**Col2a1, Collagen alpha-1(II) chain, Mus musculus**

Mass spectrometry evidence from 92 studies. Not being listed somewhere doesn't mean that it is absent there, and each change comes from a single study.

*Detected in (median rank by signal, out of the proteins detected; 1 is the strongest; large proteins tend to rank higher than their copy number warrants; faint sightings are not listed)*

* nucleus pulposus	rank 19 of 4300 (1 study)
* humerus	rank 37 of 240 (1 study)
* blood myeloid cells	rank 350 of 6000 (1 study)
* forepaw	rank 320 of 3500 (1 study)
* calvarial osteoblasts	rank 390 of 4800 (1 study)
* tail tendon	rank 350 of 2300 (1 study)
* bone marrow stromal cells	rank 230 of 800 (1 study)
* trachea	rank 300 of 1300 (1 study)
* cornea	rank 310 of 1100 (1 study)
* thoracic aorta	rank 1000 of 7900 (1 study)
* periodontal ligament	rank 260 of 460 (1 study)
* calvaria	rank 840 of 4600 (1 study)
* right ventricle	rank 740 of 3500 (2 studies, 190 to 1300)
* tendon	rank 740 of 3000 (2 studies, 16 to 1500)
* cochlea	rank 530 of 1300 (1 study)
* skeletal muscle	rank 1100 of 5200 (4 studies, 520 to 1500)
* cornea (Mus musculus with Homo sapiens)	rank 450 of 830 (1 study)
* embryo head	rank 1400 of 7400 (1 study)
* urine	rank 650 of 1300 (2 studies, 240 to 1100)
* muscle	rank 1100 of 3500 (2 studies, 900 to 1300)
* MEF cells	rank 1300 of 5100 (1 study)
* soleus muscle	rank 1400 of 4500 (4 studies, 840 to 1600)
* skin	rank 1700 of 5500 (2 studies, 390 to 2900)
* pulmonary artery smooth muscle cells	rank 1100 of 2200 (1 study)
* jejunum	rank 2000 of 6700 (2 studies, 1700 to 2200)
* subcutaneous white adipose tissue	rank 2000 of 6900 (2 studies, 520 to 3500)
* forearm bone	rank 1900 of 6400 (1 study)
* flexor digitorum brevis muscle	rank 1100 of 1700 (1 study)
* femur	rank 1700 of 3700 (2 studies, 32 to 3500)
* muscle-tendon junction	rank 1700 of 3400 (1 study)
* synovial fluid	rank 1300 of 2000 (1 study)
* Hoxb8-FL cells	rank 1500 of 2600 (1 study)
* retina	rank 2100 of 4800 (5 studies, 1100 to 3800)
* sciatic nerve	rank 2500 of 6700 (4 studies, 910 to 4200)
* NIH-3T3 cells	rank 2500 of 6800 (3 studies, 1500 to 4700)
* gastrocnemius muscle	rank 1500 of 2200 (2 studies, 220 to 2700)
* embryonic fibroblasts	rank 2800 of 6800 (10 studies, middle half 870 to 3600)
* Purkinje cells	rank 1800 of 2600 (1 study)
* tibialis anterior muscle	rank 1900 of 3000 (1 study)
* head	rank 2700 of 5800 (1 study)
* cardiac outflow tract	rank 3000 of 6200 (1 study)
* pelvis	rank 3000 of 6100 (1 study)
* colon	rank 3500 of 7400 (2 studies, 2400 to 4700)
* liver-recruited macrophages	rank 2800 of 4600 (1 study)
* dorsal root ganglion	rank 4100 of 8800 (2 studies, 3000 to 5100)
* somites	rank 4200 of 7800 (1 study)
* primary myoblasts	rank 3700 of 6000 (1 study)
* round spermatids	rank 4100 of 7000 (1 study)
* kidney	rank 4600 of 8700 (2 studies, 4600 to 4700)
* cultured microglia	rank 4300 of 7000 (1 study)
* tenocytes	rank 4100 of 6200 (1 study)
* posterior presomitic mesoderm	rank 5000 of 7800 (1 study)
* anterior presomitic mesoderm	rank 5300 of 7800 (1 study)
* brain	rank 7400 of 11000 (1 study)

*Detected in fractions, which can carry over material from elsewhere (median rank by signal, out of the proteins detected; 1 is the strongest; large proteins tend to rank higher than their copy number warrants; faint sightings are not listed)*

* tail tendon, high salt/SDS extract	rank 22 of 1100 (1 study)
* tail tendon, soluble fraction	rank 61 of 2600 (1 study)
* mouse embryonic fibroblasts, extracellular vesicles	rank 78 of 280 (1 study)
* astrocytes, culture medium	rank 310 of 3400 (1 study)
* T cells, extracellular vesicles	rank 150 of 620 (1 study)
* 3T3-J2 fibroblasts, culture medium	rank 280 of 1100 (1 study)

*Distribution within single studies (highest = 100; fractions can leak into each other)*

* kidney 100, liver 42, brain 29

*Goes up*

* low-quality vs standard-quality feeder layer, medium at 6 h — conditioned medium of lethally irradiated mouse 3T3-J2 fibroblast feeder cells — 3.2-fold (n=3)
* low-quality vs standard-quality feeder layer, medium at 16 h — conditioned medium of lethally irradiated mouse 3T3-J2 fibroblast feeder cells — 7.1-fold (n=3)
* high-fat diet vs normal chow diet — aorta arch of adult male Ldlr-/- mice — quantified only in High-fat diet (n=5)
* activated vs naive — primary B cells from mouse lymph nodes — quantified only in Activated control (n=3)
* T-cadherin siRNA vs control siRNA — C2C12 mouse myotubes — 2.3-fold (n=4)
* CD3/CD28 activation for 24 h vs non-stimulated, empty vector — primary CD4+ T cells from mice transduced with an empty vector — 1.9-fold (n=4)
* CD3/CD28 activation for 48 h vs non-stimulated, empty vector — primary CD4+ T cells from mice transduced with an empty vector — 2.2-fold (n=4)
* neonatal vs normal-hearing adult — cochleae of male BALB/c mice vs cochleae of adult male BALB/c mice — 3.1-fold (n=3)
* Dmxl1 and Dmxl2 double knockout vs control sgRNA — conditioned Opti-MEM medium (secretome) of doxycycline-induced Cas9 mouse embryonic fibroblasts — 3.3-fold (n=5)
* 120 h vs 0 h — mouse embryonic stem cell-derived gastruloids — quantified only in 120 h (n=3)
* zygotene vs leptotene spermatocytes — sorted male germ cells from mouse testis — 2.4-fold (n=3)
* early pachytene vs zygotene spermatocytes — sorted male germ cells from mouse testis — 1.6-fold (n=3)

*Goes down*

* DSS colitis day 80 vs healthy — decellularized extracellular matrix of colon from mice — 3.2-fold (n=5)
* day 3 vs day 0 of reprogramming, CYLD-deficient — mouse embryonic fibroblasts and early iPSC colonies during reprogramming with Yamanaka factors — 3.4-fold (n=3)
* 200 nM halofuginone (5 h) vs untreated, in eIF2α S/S cells — mouse embryonic fibroblasts with wild-type eIF2α (S/S) — 1.4-fold (n=2)
* 200 nM halofuginone (5 h) vs untreated, in eIF2α A/A cells — mouse embryonic fibroblasts with non-phosphorylatable eIF2α (S51A, A/A) — 1.5-fold (n=2)
* advanced NASH (fibrotic) vs normal — liver of mice — 1.9-fold (n=8)
* 450 mOsm/l medium vs 350 mOsm/l control, both at 37 °C — quiescent primary lung fibroblasts from mice, grown to confluence in culture — 2.6-fold (n=2)
* osmotic stress (sucrose 450 mosm/L, 24 h) vs control medium, both mock transfected — mouse embryonic fibroblast (MEF) cells — 14-fold (n=5)
* osmotic stress (sucrose 450 mosm/L, 24 h) vs control medium, both Bpgm knockdown — mouse embryonic fibroblast (MEF) cells — 21-fold (n=5)

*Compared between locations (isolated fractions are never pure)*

* kidney vs brain — Mus musculus — 3.4-fold higher (n=2)